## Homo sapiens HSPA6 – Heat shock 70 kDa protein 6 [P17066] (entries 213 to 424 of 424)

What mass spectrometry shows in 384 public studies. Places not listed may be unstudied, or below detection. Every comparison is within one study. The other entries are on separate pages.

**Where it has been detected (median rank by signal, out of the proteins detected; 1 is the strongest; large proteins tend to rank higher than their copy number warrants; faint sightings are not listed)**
monocyte-derived mature dendritic cells — #2100 of 3900 (1 study)
A549 cells (Homo sapiens with Influenza A virus) — #2800 of 6800 (2 studies, 550 to 5100)
THP-1 macrophages (Homo sapiens with Vaccinia virus) — #2900 of 7200 (1 study)
fibroblasts (Homo sapiens with Murine respirovirus) — #3100 of 7300 (1 study)
trophectoderm-like cells — #3400 of 8600 (1 study)
hCMEC/D3 cells — #2100 of 3200 (1 study)
oral squamous cell carcinoma — #2500 of 4600 (1 study)
glomeruli — #2100 of 3100 (2 studies, 140 to 4100)
leukemic stem/progenitor cells — #3400 of 7800 (1 study)
HT-1080 cells — #3600 of 8500 (2 studies, 1800 to 5400)
HFFF2 cells — #3200 of 6700 (1 study)
lung microvascular endothelial cells — #2800 of 4600 (1 study)
substantia nigra — #3000 of 5200 (1 study)
retinal pigment epithelium — #3600 of 7100 (1 study)
RKO cells — #3200 of 5600 (2 studies, 2900 to 3500)
exocrine pancreas parenchyma — #3300 of 5900 (1 study)
A549 cells (Homo sapiens with Human adenovirus C serotype 5) — #3300 of 5600 (1 study)
HFFF2 cells (Homo sapiens with Human betaherpesvirus 5) — #3700 of 6800 (1 study)
OV231 cells — #4000 of 7200 (1 study)
perirhinal cortex — #3300 of 4900 (1 study)
kidney tubulointerstitium — #3900 of 6800 (1 study)
pancreatic stroma — #3600 of 5300 (1 study)
placenta barrier model — #4500 of 7000 (1 study)
293T cells — #4700 of 7600 (1 study)
PSN1 cells — #5100 of 8900 (1 study)
293T cells (Homo sapiens with Severe acute respiratory syndrome coronavirus 2) — #4700 of 7600 (1 study)
iPSC-derived cardiomyocytes — #6500 of 11000 (1 study)

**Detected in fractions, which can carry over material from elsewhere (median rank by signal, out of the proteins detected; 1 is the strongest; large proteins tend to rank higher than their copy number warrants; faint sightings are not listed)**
HEK293T cells, microsomes — #16 of 6400 (1 study)
HEK293T cells, REEP5-positive ER membrane vesicles — #15 of 3700 (1 study)
foreskin fibroblasts, cytoplasm — #27 of 5900 (1 study)
OMM2.5 cells, extracellular vesicles — #18 of 1600 (1 study)
engineered vascular tissue, ECM-enriched extract (guanidine) — #43 of 7800 (1 study)
engineered vascular tissue, soluble extract — #44 of 8100 (1 study)
HEK293F cells, cytosol — #32 of 2900 (1 study)
HEK293T cells, SEC61b-positive ER membrane vesicles — #25 of 1700 (1 study)
fibroblasts, culture medium — #17 of 400 (1 study)
SU-DHL-5 cells, chromatin — #59 of 3400 (1 study)
foreskin fibroblasts, nucleus — #71 of 4500 (1 study)
AC16 cells, extracellular vesicles — #53 of 2000 (1 study)
HIPEC cells, extracellular vesicles (Homo sapiens with Human betaherpesvirus 5) — #60 of 2300 (1 study)
U2OS cells, nucleus — #77 of 3100 (1 study)
HIPEC cells, extracellular vesicles — #66 of 2200 (1 study)
glioblastoma cells, mitochondria-associated membranes — #140 of 7500 (1 study)
HEK293 cells, soluble fraction — #120 of 4300 (1 study)
H1299 cells, nuclear inclusions — #110 of 3300 (1 study)
HEK293F cells, microsomes — #140 of 3500 (1 study)
H69AR cells, membranes — #80 of 830 (1 study)
BEAS-2B cells, cytoplasm — #190 of 3800 (1 study)
BEAS-2B cells, nucleus — #180 of 3600 (1 study)
HEK293F cells, sucrose cushion pellet — #150 of 2000 (1 study)
mesenchymal stromal cells, extracellular vesicles — #160 of 2200 (1 study)
WI-26 fibroblasts, culture medium — #160 of 2000 (1 study)
Jurkat cells, extracellular vesicles — #150 of 1600 (1 study)
KG-1a cells, SMA-resistant membranes — #200 of 2700 (1 study)
KE-37 cells, centrosomes — #230 of 3000 (1 study)
MRC-5 cells, membranes — #140 of 870 (1 study)
IMR-90 cells, lysosomes — #170 of 1300 (1 study)
K562 cells, SMA-resistant membranes — #130 of 710 (1 study)
glioblastoma cells, culture medium — #240 of 2400 (1 study)
K562 cells, lysosomal insoluble fraction — #310 of 3600 (1 study)
HEK293 cells, cytosol — #310 of 3500 (1 study)
MCF-7 cells, extracellular vesicles — #240 of 2000 (1 study)
NALM-6 cells, SMA-resistant membranes — #130 of 580 (1 study)
HL-60 cells, SMA-resistant membranes — #210 of 1400 (1 study)
brain, total lysate — #190 of 1100 (1 study)
SW480 cells, culture medium — #420 of 5100 (1 study)
prefrontal cortex, extracellular vesicles — #190 of 820 (1 study)
PANC-1 cells, culture medium — #360 of 2800 (1 study)
HEK293T cells, extracellular vesicles — #310 of 2100 (2 studies, 280 to 350)
HEK293T cells, FUS droplets — #340 of 2400 (1 study)
keratinocytes, culture medium — #240 of 1200 (1 study)
caudate nucleus, extracellular vesicles — #210 of 840 (1 study)
K562 cells, lysosomes — #480 of 3700 (1 study)
Expi293F cells, extracellular vesicles — #440 of 2900 (1 study)
A549 cells, late endosomes (Homo sapiens with Influenza A virus) — #710 of 7200 (1 study)
middle frontal gyrus, membranes — #360 of 1700 (1 study)
A549 cells, early endosomes (Homo sapiens with Influenza A virus) — #790 of 7400 (1 study)
T128 cells, cell surface — #580 of 2800 (1 study)
fibroblasts, cytosol — #1000 of 6100 (1 study)
fibroblasts, cytosol (Homo sapiens with Murine respirovirus) — #1100 of 5900 (1 study)
cerebral cortex, microvessels — #1500 of 6100 (1 study)

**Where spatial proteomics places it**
endoplasmic reticulum — MRC-5 cells, fibroblasts, HFFF2 cells
cytosol, including cytoskeleton — HCC827 cells, NCI-H322 cells, U251 cells

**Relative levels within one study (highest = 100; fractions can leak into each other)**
esophagus cancer cell lines 100, breast cancer cell lines 74, upper aerodigestive tract cancer cell lines 73, autonomic ganglia cancer cell lines 73, down to thyroid cancer cells 29
Mono-Mac-6 cells 100, MM1 cells 97, KG-1a cells 80, PLB-985 cells 75, down to UT-7 cells 48
TT cells 100, SU.86.86 cells 59, KYSE-270 cells 55, COR-L24 cells 42
OVSAHO cells 100, CaOV3 cells 55, NIH:OVCAR-3 cells 39, SK-OV-3 cells 24, down to A2780 cells 8
fractions of HEK293T cells: REEP5-positive ER membrane vesicles 100, microsomes 40, whole 40

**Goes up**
PeS-9 (4 µM, 48 h) vs DMSO vehicle — human 22Rv1 prostate cancer cells — 1.6-fold (n=3)
riboflavin-deficient vs 1 µM riboflavin medium, 96 h — human A375 melanoma cells — 3.8-fold (n=5)
PR8 virus with NS1 F103/M106 infection vs mock — human A549 cells — 1.6-fold (n=6)
NS1 G184R vs NS1 G184 virus (F103/M106 background) — human A549 cells — 2.1-fold (n=6)
NS1 G184R vs NS1 G184 virus (dsRNA-binding mutant, F103/M106 background) — human A549 cells — 2-fold (n=6)
HIV-1 and SARS-CoV-2 co-infection vs mock — primary human brain astrocytes cultured from healthy cortical tissue — 1.6-fold (n=3)
covalent PIN1 inhibitor CL41 vs DMSO — cultured human cells — 1.9-fold (n=2)
covalent PIN1 inhibitor CL71 vs DMSO — cultured human cells — 1.6-fold (n=2)
doxycycline-induced EWSR1-ERG knockdown vs untreated — human EW-3 Ewing sarcoma cells with doxycycline-inducible EWSR1-ERG shRNA — 1.6-fold (n=3)
heat shock followed by recovery vs control — crude chromatin fraction of human HEK293 cells — 2.4-fold (n=3)
ATP5F1B knockout vs wild type — human HEK293 cells — 1.7-fold (n=3)
chronic heat stress 39 °C for 1 day vs 37 °C, wild type — human HEK293T cells — 3.7-fold (n=3)
chronic heat stress 39 °C for 4 days vs 37 °C, wild type — human HEK293T cells — 1.8-fold (n=3)
MG132 vs DMSO in complete medium — human HEK293T cells — 5.4-fold (n=4)
MG132 vs DMSO in cysteine-free medium — human HEK293T cells — 8.5-fold (n=4)
MG132 (from 2 h after infection) vs no MG132, in vaccinia virus infection at 12 h — human HFFF-TERT fibroblasts — 4.3-fold (n=3)
elesclomol with CuCl2 vs vehicle (DMSO) — human HT-1080 fibrosarcoma cells — 55-fold (n=3)
MERS-CoV infection (24 h) vs mock — human Huh7 hepatoma cells — 1.7-fold (n=3)
10 mM FAC with copper vs untreated — human Huh7 hepatoma cells — 1.9-fold (n=4)
10 mM FAC with copper vs 10 mM FAC alone — human Huh7 hepatoma cells — 2.4-fold (n=4)
replicative senescent vs proliferative, both ATP-supplemented — NP-40-soluble fraction of human IMR90 lung fibroblasts — 7.8-fold (n=4)
8 uM Bortezomib (4 h) vs untreated, proliferative cells — human IMR90 lung fibroblasts — 1.8-fold (n=4)
8 uM Bortezomib (4 h) vs untreated, senescent cells — human IMR90 lung fibroblasts — 2.4-fold (n=4)
day 15 vs day 9 of differentiation — human iPSC-derived NGN2-induced glial-free excitatory neurons (igNeurons) differentiated from iPSCs — 1.6-fold (n=3)
day 40 neurons vs undifferentiated iPSCs — human iPSC-derived NGN2-induced glial-free excitatory neurons (igNeurons) differentiated from iPSCs — 2.4-fold (n=3)
day 60 vs day 5 of maturation, wild type — human iPSC-derived cardiomyocytes — quantified only in WT day 60 flat (n=3)
day 17 of differentiation vs day 0 iPSCs — human Ff-I01 iPSCs differentiated into hepatocyte-like cells in 2D culture — 1.6-fold (n=2)
day 21 of differentiation vs day 0 iPSCs — human Ff-I01 iPSCs differentiated into hepatocyte-like cells in 2D culture — 1.7-fold (n=3)
erdafitinib-resistant vs parental — human JMSU1 bladder cancer cells — 1.8-fold (n=3)
ATP6V1E1 knockdown vs non-targeting control — lysosomes isolated by Lyso-IP from human K562 CRISPRi cells (total lysosomal extract) — 1.5-fold (n=3)
day 10 vs day 1 of differentiation, without IGF1 — primary human myotubes differentiated in culture from skeletal muscle myoblasts in serum-free medium — 4.5-fold (n=4)
day 10 vs day 1 of differentiation, with IGF1 — primary human myotubes differentiated in culture from skeletal muscle myoblasts in serum-free medium — quantified only in +IGF1 day 10 (n=4)
100 nM carfilzomib (4 h) vs DMSO — human OPM2 multiple myeloma cells — 1.6-fold (n=3)
3 nM carfilzomib (16 h) vs DMSO — human OPM2 multiple myeloma cells — 6-fold (n=3)
acidic pH 6.4 vs pH 7.4, both in hypoxia — human SW1222 colorectal cancer cells — 1.9-fold (n=3)
MVA infection (12 h) vs mock-infected (12 h) — PMA-differentiated human THP-1 macrophages — 1.8-fold (n=2)
temozolomide for 21 days vs untreated — human U251 glioblastoma cells under continuous temozolomide treatment — 2.1-fold (n=5)
H2O2 (60 min) vs untreated — chromatin fraction of human U2OS cells — 1.8-fold (n=4)
EL133 vs Bardoxolone — human U2OS cells — 3-fold (n=4)

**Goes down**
ITM2B knockdown vs control — migrasomes purified from human 786-O renal carcinoma cells — 1.9-fold (n=3)
TGS1 knockdown vs control shRNA — human acute myeloid leukaemia cells — 1.8-fold (n=3)
EBV infection (4 days) vs uninfected — primary B cells isolated from human peripheral blood and cultured — 1.5-fold (n=3)
EBV infection (7 days) vs uninfected — primary B cells isolated from human peripheral blood and cultured — 1.6-fold (n=3)
EBV infection (28 days) vs uninfected — primary B cells isolated from human peripheral blood and cultured — 2.9-fold (n=3)
14 days of differentiation (PBS) vs undifferentiated — human neural stem cells differentiated in culture for 14 days vs human neural stem cells in culture — quantified only in undifferentiated (n=3)
gefitinib-resistant HCC827/GR vs parental HCC827 — human HCC827 lung adenocarcinoma cells — 2-fold (n=3)
14 days on 3D PDMS scaffolds vs day 0 — CD34-positive hematopoietic stem cells from mobilized peripheral blood of healthy donors, expanded in vitro — 1.9-fold (n=4)
PNPLA3-I148M vs wild-type PNPLA3, both treated with oleic acid for 16 h — human Hep3B hepatoma cells with endogenous PNPLA3 (HiBiT-tagged) — 1.4-fold (n=8)
1 mM FAC vs untreated — human Huh7 hepatoma cells — 1.5-fold (n=4)
1 mM FAC with copper vs untreated — human Huh7 hepatoma cells — 1.5-fold (n=4)
penta ER-phagy receptor knockout vs wild type — human H9 embryonic stem cell-derived induced neurons at day 20 of differentiation — 1.5-fold (n=4)
PMA vs untreated, in SNORD127-inactivated cells — human K562 cells with SNORD127 gene inactivated — 1.7-fold (n=3)
PMA vs untreated, in SNORD98-inactivated cells — human K562 cells with SNORD98 gene inactivated — 1.7-fold (n=4)
palbociclib (7 days) vs DMSO, in serum-containing medium — human MDA-MB-231 breast cancer cells — 1.4-fold (n=2)
palbociclib (7 days) vs DMSO, serum-free medium for the last 24 h — human MDA-MB-231 breast cancer cells — 1.5-fold (n=3)
palbociclib (7 days) vs DMSO — serum-free culture medium of human MDA-MB-231 breast cancer cells — 1.4-fold (n=3)
JPH203 vs untreated — human MIA PaCa-2 pancreatic cancer cells — 1.3-fold (n=3)
Sertoli cell only syndrome vs obstructive azoospermia with normal spermatogenesis — formalin-fixed paraffin-embedded testis biopsies from men with azoospermia — 1.9-fold (n=9)
temozolomide for 6 days vs untreated — human U251 glioblastoma cells under continuous temozolomide treatment — quantified only in Day 0 (n=5)

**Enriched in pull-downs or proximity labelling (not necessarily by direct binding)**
FLAG-AK2 pull-down vs empty vector pull-down, both SDA crosslinked in cells — anti-FLAG pull-downs from human 293 cells transfected with FLAG-AK2 vs anti-FLAG pull-downs from human 293 cells transfected with empty vector — 5.5-fold (n=3)
BirA*-TLK2 pull-down vs BirA* alone — streptavidin pull-downs of biotinylated proteins from human AD-293 cells transiently expressing BirA* fusions, grown with biotin — 4-fold (n=9)
3xFLAG-AMBRA1 pull-down vs 3xFLAG alone, both with pevonedistat — anti-FLAG pull-downs from human BT-12 atypical teratoid rhabdoid tumor cells — 2.2-fold (n=5)
3xFLAG-AMBRA1 pull-down vs 3xFLAG alone — anti-FLAG pull-downs from human BT-16 atypical teratoid rhabdoid tumor cells — 2.2-fold (n=5)
3xFLAG-AMBRA1 pull-down vs 3xFLAG alone, both with pevonedistat — anti-FLAG pull-downs from human BT-16 atypical teratoid rhabdoid tumor cells — 2.5-fold (n=5)
3xFLAG-AMBRA1 pull-down vs 3xFLAG alone — anti-FLAG pull-downs from human CHLA-06 atypical teratoid rhabdoid tumor cells — 2.2-fold (n=5)
3xFLAG-AMBRA1 pull-down vs 3xFLAG alone, both with pevonedistat — anti-FLAG pull-downs from human CHLA-06 atypical teratoid rhabdoid tumor cells — 2.2-fold (n=5)
3xFLAG-AMBRA1 pull-down vs 3xFLAG alone, both with pevonedistat — anti-FLAG pull-downs from human CHLA-266 atypical teratoid rhabdoid tumor cells — 2.8-fold (n=5)
TurboID-KCNK3 pull-down vs YFP or empty-vector control — streptavidin pull-downs of biotinylated proteins from human cells expressing TurboID constructs — 5.2-fold (n=4)
ADAR1 p110 EAA mutant bait vs GFP control bait, no interferon — tagged-bait pull-downs from human Flp-In T-REx 293 cells — 3.8-fold (n=3)
ADAR1 p150 EAA mutant bait vs GFP control bait, no interferon — tagged-bait pull-downs from human Flp-In T-REx 293 cells — 7.9-fold (n=3)
ADAR1 p150 EAA mutant bait vs GFP control bait, interferon treated — tagged-bait pull-downs from human Flp-In T-REx 293 cells — 8.4-fold (n=3)
FLAG-BAD pull-down vs empty vector pull-down — anti-FLAG pull-downs from human HCT116 colon cancer cells — 2.3-fold (n=6)
SH-SZT2 pull-down (starved) vs SH-GFP pull-down — anti-Strep pull-downs from human HEK293 Flp-In T-REx cells inducibly expressing SH-tagged bait — quantified only in SZT2 starved (n=6)
FLAG-POLR3B wild type pull-down vs empty FLAG vector, both with riluzole — anti-FLAG pull-downs from human HEK293 cells transfected with FLAG-tagged constructs — quantified only in WT riluzole (n=3)
FLAG-POLR3B R103H pull-down vs empty FLAG vector, both with riluzole — anti-FLAG pull-downs from human HEK293 cells transfected with FLAG-tagged constructs — quantified only in R103H riluzole (n=3)
APEX2-CFTR WT pull-down vs non-transfected cells — streptavidin pull-downs of biotinylated proteins from human HEK293 cells — quantified only in APEX2-CFTR WT (n=3)
TurboID-CFTR WT pull-down vs non-transfected cells — streptavidin pull-downs of biotinylated proteins from human HEK293 cells — 3.1-fold (n=4)
SLC12A6 pull-down vs GFP-SH control pull-down — Strep-Tactin pull-downs from human HEK293 cells with doxycycline-induced tagged protein expression — 13-fold (n=2)
GFP-MGF360-21R pull-down vs GFP alone — anti-GFP pull-downs from human HEK293 cells infected with ASFV — quantified only in MGF360-21R (n=3)
GFP-NRBP1 pull-down vs wild-type cells (no GFP), untreated — anti-GFP pull-downs from human HEK293 cells — 2.1-fold (n=5, technical repeats)
EGFP-MAST1 truncation mast27 pull-down vs EGFP alone — GFP-Trap pull-downs from human HEK293 cells overexpressing EGFP-tagged constructs — 11-fold (n=3)
EGFP-MAST1 truncation mast168 pull-down vs EGFP alone — GFP-Trap pull-downs from human HEK293 cells overexpressing EGFP-tagged constructs — 9.8-fold (n=3)
FLAG-PPM1D-C pull-down vs mock control pull-down — anti-FLAG pull-downs from human HEK293T cells treated with MG132 — 9.8-fold (n=3)
BirA*-LSD1 pull-down vs BirA*-NLS — streptavidin pull-downs from human HEK293T cells transiently expressing BirA* fusion proteins — quantified only in LSD1 bait (n=3)
HDAC1-BirA* pull-down vs BirA*-NLS — streptavidin pull-downs from human HEK293T cells transiently expressing BirA* fusion proteins — quantified only in HDAC1 bait (n=3)
BirA*-CoREST1 pull-down vs BirA*-NLS — streptavidin pull-downs from human HEK293T cells transiently expressing BirA* fusion proteins — quantified only in CoREST1 bait (n=3)
BirA*-PHF21A pull-down vs BirA*-NLS — streptavidin pull-downs from human HEK293T cells transiently expressing BirA* fusion proteins — quantified only in PHF21A bait (n=3)
ubiquitin pull-down vs empty beads — Strep-Tactin pull-downs from human HEK293T cell lysate — 4-fold (n=3)
GFP-TRIB2 pull-down vs GFP alone — anti-GFP pull-downs from human HEK293T cells transiently expressing GFP-fusion proteins — 3.8-fold (n=3)
TurboID-FOXQ1 pull-down vs TurboID alone — streptavidin pull-downs from human HEK293T cells expressing TurboID, treated with biotin — 3.8-fold (n=4)
wild-type NOD2 pull-down vs RFP control — anti-FLAG pull-downs from human HEK293T cells expressing FLAG-tagged constructs — 5.8-fold (n=3)
NOD2 p.E54K pull-down vs RFP control — anti-FLAG pull-downs from human HEK293T cells expressing FLAG-tagged constructs — 20-fold (n=3)
NOD2 p.L1007fsX1008 pull-down vs RFP control — anti-FLAG pull-downs from human HEK293T cells expressing FLAG-tagged constructs — 27-fold (n=3)
APEX2-SEC12 vs APEX2 alone, in parental cells — human 293T cells expressing APEX2 alone or APEX2-tagged ER exit site components — quantified only in PAR SEC12 (n=4)
APEX2-SEC23B vs APEX2 alone, in parental cells — human 293T cells expressing APEX2 alone or APEX2-tagged ER exit site components — quantified only in PAR SEC23B (n=4)
APEX2-SEC24A vs APEX2 alone, in parental cells — human 293T cells expressing APEX2 alone or APEX2-tagged ER exit site components — quantified only in PAR SEC24A (n=4)
HA-NS1 (F103/M106, G184) pull-down vs untransfected control — anti-HA pull-downs from human HEK293T cells — 11-fold (n=4)
full-length HA-NS1 (PR8, S103/I106, G184) pull-down vs untransfected control — anti-HA pull-downs from human HEK293T cells — 21-fold (n=4)
full-length HA-NS1 (F103/M106, G184) pull-down vs untransfected control — anti-HA pull-downs from human HEK293T cells — 3.7-fold (n=4)
FLAG-USP19 pull-down vs FLAG-MXRA8 pull-down — anti-FLAG pull-downs from human HEK293T cells — 3.1-fold (n=4)
EMC1-myc (Bpa variants) pull-down vs empty vector control — anti-myc pull-downs from human HEK293T cells — 4.5-fold (n=4)
TOMM22-FLAG pull-down vs empty vector pull-down, both after tBu-PhoX crosslinking — anti-FLAG pull-downs from mitochondria of human HEK293T cells — quantified only in TOMM22-FLAG crosslinked (n=5)
SunTag-tagged PFN1 C71G vs untagged PFN1 C71G — streptavidin pull-downs from methanol-fixed human HEK293T cells expressing profilin 1 variants, labelled in trans with antibody-APEX2 — quantified only in C71G SunTag (n=3)
SunTag-tagged PFN1 G118V vs untagged PFN1 G118V — streptavidin pull-downs from methanol-fixed human HEK293T cells expressing profilin 1 variants, labelled in trans with antibody-APEX2 — quantified only in G118V SunTag (n=3)
BBS4-GFP pull-down vs GFP alone — anti-GFP pull-downs from human HEK293T cells transfected with GFP constructs — 6.7-fold (n=4)
BBS6-GFP pull-down vs GFP alone — anti-GFP pull-downs from human HEK293T cells transfected with GFP constructs — 11-fold (n=4)
NS1 T585E-GFP pull-down vs GFP alone — anti-GFP pull-downs from human Hep3B hepatocellular carcinoma cells — 4.9-fold (n=4)
FLAG-BAD pull-down vs empty vector pull-down — anti-FLAG pull-downs from human HKE3 colon cancer cells — 4-fold (n=6)
FLAG-AXL pull-down vs empty vector pull-down — anti-FLAG pull-downs from human HKE3 cells — 3.1-fold (n=6)
FLAG-SOCS1 pull-down vs empty vector pull-down — anti-FLAG pull-downs from human HKE3 cells — 2.3-fold (n=6)
FLAG-EGFR pull-down vs empty vector — anti-FLAG pull-downs from human HKE3 colorectal cells (low mutant KRAS G13D) — 2.1-fold (n=5)
POU5F1B-HA pull-down vs GFP control — anti-HA pull-downs from human HT29 colorectal cancer cells with doxycycline-induced transgene — quantified only in HT29 POU5F1B (n=3)
vIRF1 AAA mutant pull-down vs GFP pull-down — anti-Strep pull-downs from KSHV-infected human TREx-BCBL1-RTA cells expressing strep-tagged proteins — 20-fold (n=2)
GFP-TPX2 pull-down vs GFP alone — anti-GFP pull-downs from human U2OS cells — quantified only in GFP-TPX2 (n=3)
TurboID-Δ133p53α pull-down vs TurboID alone — streptavidin pull-downs from human U2OS Flp-In T-REx cells expressing TurboID fusions, induced with tetracycline for 24 h — quantified only in Δ133p53α (n=3)

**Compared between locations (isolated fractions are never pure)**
cultured fibroblasts vs cultured keratinocytes — Homo sapiens — 4.2-fold lower (n=5)
KURAMOCHI vs OVSAHO cells — Homo sapiens — 5.7-fold lower (n=6)
KURAMOCHI vs NIHOVCAR3 cells — Homo sapiens — 2.3-fold lower (n=6)
KURAMOCHI vs CAOV3 cells — Homo sapiens — 3.3-fold lower (n=6)
PC3 vs 22RV1 cells, both vehicle controls in full medium — Homo sapiens — 1.8-fold higher (n=2)
purified myelin vs white matter homogenate — Homo sapiens white matter — 3-fold lower (n=2)
white matter vs cortex in control brain — laser-microdissected formalin-fixed post-mortem human brain tissue — 1.6-fold higher (n=3)

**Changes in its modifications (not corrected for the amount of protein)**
K499 acetylation (P17066): KANSL2 knockout vs wild type — human JJN3 multiple myeloma cells — 1.8-fold higher (n=4)
K502 acetylation (P17066): KANSL2 knockout vs wild type — human JJN3 multiple myeloma cells — 1.5-fold higher (n=4)